## Homo sapiens SLC39A7 Zinc transporter SLC39A7 (entries 1 to 235 of 471)

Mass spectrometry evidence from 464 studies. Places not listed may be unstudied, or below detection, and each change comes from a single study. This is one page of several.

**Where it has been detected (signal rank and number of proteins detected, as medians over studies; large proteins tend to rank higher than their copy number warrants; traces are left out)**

• hepatic stellate cells — rank 480 of 6400 (1 study)
• bile duct — rank 540 of 4600 (1 study)
• NCI-H929 cells — rank 860 of 8500 (1 study)
• astrocytes — rank 770 of 5600 (1 study)
• astrocytes (Homo sapiens with Human immunodeficiency virus 1 with Severe acute respiratory syndrome coronavirus 2) — rank 880 of 5600 (1 study)
• amniotic fluid cells — rank 640 of 2700 (1 study)
• astrocytes (Homo sapiens with Severe acute respiratory syndrome coronavirus 2) — rank 940 of 5600 (1 study)
• liver sinusoidal endothelial cells — rank 1100 of 6800 (1 study)
• gingival epithelial cells — rank 460 of 1100 (1 study)
• AC16 cells — rank 1200 of 6500 (2 studies, 950 to 1500)
• metastatic pancreatic ductal adenocarcinoma tumor — rank 1300 of 7000 (1 study)
• Hs 578T cells — rank 1200 of 5800 (1 study)
• placental villi (Homo sapiens with Zika virus) — rank 910 of 3200 (1 study)
• MDA-MB-435 cells — rank 750 of 2000 (1 study)
• pancreatic neuroendocrine neoplasm — rank 1400 of 7000 (1 study)
• NBL-S cells — rank 1100 of 3900 (1 study)
• myoblasts (Homo sapiens with Zika virus) — rank 1100 of 3300 (1 study)
• dermal fibroblasts — rank 1500 of 5700 (5 studies, 690 to 1700)
• myoblasts — rank 1200 of 3400 (1 study)
• myotubes — rank 1400 of 4800 (1 study)
• patient-derived tumoroids — rank 1700 of 6600 (1 study)
• CD8+ T cell clones — rank 1100 of 2800 (1 study)
• placental villi — rank 1200 of 3200 (1 study)
• colon — rank 1400 of 4400 (3 studies, 820 to 2400)
• iPSC-derived cardioids — rank 1500 of 4600 (1 study)
• subcutaneous adipose tissue — rank 1000 of 2200 (1 study)
• iPSC-derived astrocytes — rank 1800 of 6900 (2 studies, 600 to 3000)
• TIG-3 cells — rank 1800 of 6700 (1 study)
• JSQ-3 cells — rank 1300 of 3300 (1 study)
• Calu-3 cells — rank 1900 of 7400 (1 study)
• WI-38 cells — rank 1100 of 2500 (1 study)
• CuFi-5 cells — rank 1400 of 3700 (1 study)
• microglia — rank 1900 of 7200 (1 study)
• BT-20 cells — rank 2000 of 8100 (1 study)
• exocrine pancreas parenchyma — rank 1100 of 2500 (1 study)
• SCC61 cells — rank 1300 of 3300 (1 study)
• DAOY cells — rank 1800 of 5900 (2 studies, 1600 to 1900)
• NLF cells — rank 1400 of 3600 (1 study)
• valve interstitial cells — rank 2000 of 7600 (1 study)
• bone marrow mesenchymal stem cells — rank 1500 of 4000 (1 study)
• HepG2 cells — rank 2000 of 7200 (11 studies, middle half 1800 to 3200)
• pericytes — rank 1900 of 6500 (1 study)
• pancreas — rank 1600 of 4400 (4 studies, 1500 to 2300)
• NCI-H660 cells — rank 2300 of 9500 (1 study)
• patient-derived glioblastoma cells — rank 1500 of 4100 (1 study)
• granulosa cells — rank 1600 of 4600 (1 study)
• neurons — rank 1800 of 5800 (1 study)
• articular chondrocytes — rank 1500 of 4000 (2 studies, 350 to 2600)
• bone marrow mesenchymal stromal cells — rank 1800 of 5800 (1 study)
• Ishikawa cells — rank 1700 of 5400 (2 studies, 1700 to 1800)
• glioblastoma stem cells — rank 1200 of 2500 (1 study)
• UPMM3 cells — rank 1400 of 3200 (1 study)
• telencephalic organoids — rank 1900 of 5900 (1 study)
• iPSC-derived cardiac cells — rank 2000 of 6800 (1 study)
• IMR-90 cells — rank 2100 of 7500 (1 study)
• exocrine pancreas — rank 1900 of 5800 (2 studies, 1000 to 2800)
• thyroid — rank 1200 of 2200 (1 study)
• HepaRG cells — rank 1200 of 2200 (2 studies, 960 to 1400)
• placenta — rank 1300 of 2500 (1 study)
• PSN1 cells — rank 2400 of 8900 (1 study)
• UPMM2 cells — rank 1400 of 3000 (1 study)
• JJN-3 cells — rank 2300 of 8400 (1 study)
• bronchial epithelial cells (Homo sapiens with Severe acute respiratory syndrome-related coronavirus) — rank 1900 of 5400 (1 study)
• mesenchymal stem cells — rank 1800 of 4800 (4 studies, 720 to 1800)
• THP-1 macrophages — rank 1900 of 5500 (2 studies, 1400 to 2400)
• U-87 MG cells — rank 1800 of 4900 (2 studies, 920 to 2700)
• OCI-AML2 cells — rank 1700 of 4400 (1 study)
• LM3 cells — rank 1900 of 5300 (1 study)
• double-positive cells — rank 2000 of 5800 (1 study)
• VCaP cells — rank 2100 of 6300 (2 studies, 900 to 3200)
• pancreatic stroma — rank 1200 of 2000 (1 study)
• iPSC-derived myoblasts — rank 2000 of 5700 (1 study)
• keratinocytes — rank 1600 of 3800 (3 studies, 1600 to 2600)
• temporal artery — rank 1700 of 4200 (1 study)
• lung — rank 2500 of 8800 (3 studies, 2400 to 4300)
• hepatocytes — rank 1700 of 4000 (4 studies, 1200 to 1900)
• Huh7 cells (Homo sapiens with MERS coronavirus) — rank 2200 of 6900 (1 study)
• brown adipocytes — rank 1500 of 3100 (1 study)
• foreskin fibroblasts — rank 2300 of 7200 (1 study)
• DKFZ-BT66 cells — rank 2000 of 5700 (1 study)
• pericytes (Homo sapiens with Human immunodeficiency virus 1 with Severe acute respiratory syndrome coronavirus 2) — rank 2200 of 6500 (1 study)
• nasal epithelium ALI culture (Homo sapiens with Severe acute respiratory syndrome coronavirus 2) — rank 1800 of 4300 (1 study)
• BT12 cells — rank 1400 of 2400 (1 study)
• sonicate fluid — rank 1500 of 2700 (1 study)
• NCI-H2030 cells — rank 2000 of 5000 (1 study)
• pericytes (Homo sapiens with Severe acute respiratory syndrome coronavirus 2) — rank 2300 of 6500 (1 study)
• liver spheroids — rank 2200 of 5900 (1 study)
• bronchial epithelial cells (Homo sapiens with Severe acute respiratory syndrome coronavirus 2) — rank 2100 of 5400 (1 study)
• QH cells — rank 1700 of 3500 (1 study)
• visceral adipose tissue — rank 1400 of 2400 (2 studies, 1000 to 1700)
• neural progenitor cells — rank 2400 of 7300 (3 studies, 2400 to 4800)
• Huh7 cells (Homo sapiens with Severe acute respiratory syndrome coronavirus 2) — rank 2500 of 7600 (1 study)
• iPSC-derived neural cells — rank 2600 of 8300 (1 study)
• NCI-H838 cells — rank 1600 of 3100 (1 study)
• Tig120 fibroblasts — rank 1700 of 3500 (1 study)
• SW1463 cells — rank 2700 of 8600 (1 study)
• thoracic aorta — rank 2400 of 6800 (1 study)
• Ramos cells — rank 2400 of 6800 (1 study)
• adrenal medulla — rank 1400 of 2400 (1 study)
• Huh7 cells (Homo sapiens with Dengue virus) — rank 1300 of 1800 (1 study)
• nasal epithelium ALI culture — rank 1900 of 4300 (1 study)
• head and neck squamous cell carcinoma tumor — rank 2800 of 9200 (1 study)
• dermal lymphatic endothelial cells — rank 2000 of 4600 (1 study)
• limbal epithelial stem cells — rank 1900 of 4100 (1 study)
• tumor — rank 2400 of 6200 (1 study)
• bronchial epithelial cells — rank 2200 of 5500 (1 study)
• pancreatic tumor — rank 2700 of 8200 (2 studies, 1500 to 3900)
• PC-3 cells — rank 2500 of 7000 (4 studies, 1200 to 3700)
• kidney tubular epithelial cells — rank 2900 of 9200 (1 study)
• H4 neuroglioma cells — rank 1800 of 3500 (1 study)
• proximal tubular epithelial cells — rank 2400 of 6400 (1 study)
• KM12 cells — rank 2300 of 5500 (2 studies, 1500 to 3000)
• GAMG cells — rank 2600 of 7400 (1 study)
• colon submucosa/wall — rank 1700 of 3000 (1 study)
• sperm — rank 2200 of 5000 (1 study)
• hepatocyte spheroids — rank 1700 of 3100 (1 study)
• ovarian tumor — rank 2700 of 7300 (3 studies, 2200 to 3200)
• HFF-1 cells (Homo sapiens with Monkeypox virus) — rank 1700 of 3000 (1 study)
• A549-ACE2 cells (Homo sapiens with Severe acute respiratory syndrome coronavirus 2) — rank 2400 of 5700 (1 study)
• OVCAR-3 cells — rank 2900 of 8700 (2 studies, 2700 to 3100)
• 22Rv1 cells — rank 2500 of 6200 (2 studies, 2300 to 2600)
• iPSC-derived astrocytes (Homo sapiens with JC polyomavirus) — rank 2700 of 7600 (1 study)
• UPMD2 cells — rank 1800 of 3200 (1 study)
• aortic endothelial cells — rank 1900 of 3700 (1 study)
• cortical organoids — rank 2000 of 4100 (2 studies, 2000 to 2100)
• MDA-MB-231 cells — rank 2300 of 5300 (16 studies, middle half 2000 to 3000)
• A549 cells (Homo sapiens with Influenza A virus) — rank 2600 of 6600 (2 studies, 2500 to 2700)
• A549-ACE2 cells — rank 2400 of 5700 (1 study)
• A549-ACE2 cells (Homo sapiens with Severe acute respiratory syndrome-related coronavirus) — rank 2400 of 5700 (1 study)
• LX-2 cells — rank 2800 of 7300 (2 studies, 1800 to 3700)
• DLD-1 cells — rank 2700 of 6800 (4 studies, 2400 to 5300)
• N/TERT-1 keratinocytes — rank 2700 of 6900 (1 study)
• 451Lu cells — rank 2000 of 4000 (1 study)
• RH36 cells — rank 2100 of 4300 (1 study)
• synovial fibroblasts — rank 2500 of 6000 (1 study)
• skin fibroblasts — rank 2100 of 4300 (4 studies, 850 to 4000)
• skeletal muscle myotubes — rank 2000 of 3600 (1 study)
• muscle-tendon tissue — rank 1800 of 3000 (1 study)
• endometrium — rank 2100 of 4000 (1 study)
• K562 cells — rank 2900 of 7700 (9 studies, middle half 2400 to 3900)
• SUM159PT cells — rank 2600 of 6400 (2 studies, 2500 to 2800)
• U2OS cells — rank 2300 of 4700 (4 studies, 1400 to 4500)
• SU-DIPGXIII cells — rank 1700 of 2600 (1 study)
• MDA-MB-468 cells — rank 2300 of 5000 (2 studies, 1600 to 3000)
• OCI-AML3 cells — rank 2400 of 5200 (2 studies, 1500 to 3300)
• HSMM-C3 cells — rank 2100 of 4100 (1 study)
• organotypic epidermis — rank 2700 of 6700 (1 study)
• iPSC-derived cardiomyocytes — rank 2600 of 6200 (5 studies, 1300 to 4000)
• RPE1 cells — rank 2400 of 5100 (2 studies, 2000 to 2800)
• BxPC-3 cells — rank 2000 of 3400 (2 studies, 1900 to 2000)
• Caco-2 cells — rank 2200 of 4400 (4 studies, 320 to 3200)
• iPSC-derived neurons — rank 2700 of 6600 (3 studies, 1900 to 3400)
• adrenal gland — rank 2000 of 3600 (1 study)
• placenta barrier model — rank 2800 of 7000 (1 study)
• prostate cancer cells — rank 3200 of 8400 (2 studies, 2900 to 3400)
• CHME3 cells — rank 2100 of 3800 (1 study)
• pancreatic islets — rank 2600 of 5800 (2 studies, 1600 to 3700)
• WM239A cells — rank 2900 of 7200 (1 study)
• monocyte-derived macrophages — rank 2600 of 5800 (4 studies, 1700 to 3800)
• primary hepatocytes — rank 2000 of 3300 (2 studies, 910 to 3100)
• KGN cells — rank 2300 of 4600 (2 studies, 2000 to 2700)
• liver — rank 2500 of 4900 (11 studies, middle half 1700 to 3600)
• differentiated neural progenitor cells — rank 2700 of 5900 (1 study)
• cerebellum — rank 2200 of 3800 (1 study)
• iPSC-derived cortical neurons — rank 2600 of 5500 (2 studies, 2000 to 3200)
• Huh7 xenograft tumor (Homo sapiens with Mus musculus) — rank 2400 of 4400 (1 study)
• HT-29 cells — rank 3200 of 8300 (4 studies, 2300 to 4500)
• gastric cancer cell lines — rank 3100 of 7500 (1 study)
• high-grade glioma — rank 2400 of 4600 (1 study)
• U1 cells (Homo sapiens with Human immunodeficiency virus 1) — rank 2900 of 6400 (1 study)
• KM12L4a cells — rank 2700 of 5600 (1 study)
• HT-1080 cells — rank 2900 of 6500 (2 studies, 1400 to 4300)
• hCMEC/D3 cells — rank 2700 of 5500 (2 studies, 2100 to 3200)
• intracellular in epithelial cells (Pseudomonas aeruginosa with Homo sapiens) — rank 2300 of 4200 (1 study)
• occipital artery — rank 2300 of 4200 (1 study)
• AMO-1 cells — rank 2600 of 5300 (1 study)
• midbrain organoids — rank 2900 of 6300 (1 study)
• RD cells — rank 3200 of 7700 (2 studies, 2800 to 3700)
• RKO cells — rank 3100 of 7100 (4 studies, 2300 to 3700)
• colon mucosa — rank 2400 of 4200 (1 study)
• OVCAR-8 cells — rank 2900 of 6300 (2 studies, 2300 to 3500)
• jejunal enterocytes — rank 2900 of 6200 (1 study)
• cultured adipocytes — rank 2900 of 6000 (1 study)
• SK-OV-3 cells — rank 2600 of 4800 (1 study)
• LS174T cells — rank 2900 of 6000 (1 study)
• induced pluripotent stem cells — rank 3200 of 7600 (6 studies, 2100 to 4400)
• colorectal cancer organoids — rank 3000 of 6400 (1 study)
• transplanted colon organoids — rank 2600 of 4700 (1 study)
• HL-60 cells — rank 2800 of 5500 (2 studies, 2000 to 3500)
• LNCaP AI cells — rank 3100 of 6700 (1 study)
• pancreatic cancer cells — rank 2700 of 5100 (2 studies, 1600 to 3800)
• Huh7 cells — rank 3300 of 7600 (5 studies, 1200 to 5300)
• SaOS-2 cells — rank 3200 of 7000 (1 study)
• SQ20B cells — rank 2200 of 3200 (1 study)
• SEM cells — rank 3400 of 8100 (1 study)
• EBC-1 cells — rank 3200 of 7100 (1 study)
• HFF-1 cells (Homo sapiens with Human betaherpesvirus 5) — rank 2700 of 5100 (1 study)
• U251 cells — rank 2800 of 5400 (1 study)
• EOL-1 cells — rank 3000 of 5900 (1 study)
• breast — rank 3000 of 5900 (1 study)
• craniopharyngioma — rank 2800 of 5300 (1 study)
• SK-MEL-28 cells — rank 3200 of 7000 (2 studies, 1700 to 4800)
• MUTZ-3 cells — rank 2500 of 4200 (1 study)
• SET-2 cells — rank 3000 of 5900 (1 study)
• adipocytes — rank 2400 of 3700 (2 studies, 1900 to 2800)
• Ewing sarcoma cells — rank 3400 of 7300 (1 study)
• pancreatic stellate cells — rank 2600 of 4200 (1 study)
• MCF7 cells — rank 3300 of 7200 (9 studies, middle half 2400 to 4800)
• MM6 cells — rank 3000 of 5900 (1 study)
• ERα-CALUX cells — rank 2700 of 4700 (1 study)
• 293T cells (Homo sapiens with Severe acute respiratory syndrome coronavirus 2) — rank 3400 of 7600 (1 study)
• paraganglioma — rank 2300 of 3500 (1 study)
• A549 cells — rank 3100 of 6200 (9 studies, middle half 2400 to 3800)
• OMM2.3 cells — rank 2300 of 3300 (1 study)
• Calu-3 cells (Homo sapiens with Severe acute respiratory syndrome coronavirus 2) — rank 3400 of 7400 (4 studies, 2500 to 5000)
• colon organoids — rank 3500 of 7500 (1 study)
• Kasumi-1 cells — rank 2900 of 5200 (2 studies, 2100 to 3700)
• SW1990 cells — rank 3400 of 7000 (1 study)
• KG-1 cells — rank 3200 of 6000 (1 study)
• A673 cells — rank 3200 of 6300 (1 study)
• urothelial tumoroids — rank 2500 of 3800 (1 study)
• synovial membrane — rank 3400 of 7000 (1 study)
• BE(2)-C cells — rank 3500 of 7400 (1 study)
• LNCaP cells — rank 3900 of 8800 (1 study)
• RCC4 cells — rank 3300 of 6300 (1 study)
• HCT116 cells — rank 3100 of 5800 (11 studies, middle half 2500 to 3400)
• 293T cells — rank 3600 of 7600 (1 study)
• SH-SY5Y cells — rank 3600 of 7500 (9 studies, middle half 2900 to 4800)
• ME-1 cells — rank 3200 of 5800 (1 study)
• mesangial cells — rank 3400 of 6800 (1 study)
• meibomian gland carcinoma cells — rank 2600 of 3800 (1 study)
• SKM-1 cells — rank 3200 of 6000 (1 study)
• kidney cortex — rank 3300 of 6200 (1 study)
• induced hepatocytes — rank 3200 of 5900 (1 study)
• THP-1 cells — rank 3400 of 6600 (2 studies, 3200 to 3600)